# XP_003132594.1, NADH dehydrogenase, Sus scrofa

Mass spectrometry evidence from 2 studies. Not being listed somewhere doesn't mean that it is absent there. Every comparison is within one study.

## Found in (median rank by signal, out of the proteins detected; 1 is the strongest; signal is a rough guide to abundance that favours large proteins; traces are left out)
• heart; #510 of 1300 (2 studies, 420 to 600)
• skeletal muscle (thigh); #960 of 1700 (1 study)
• skeletal muscle (upper arm); #990 of 1600 (1 study)
• skeletal muscle; #1200 of 1800 (2 studies, 890 to 1400)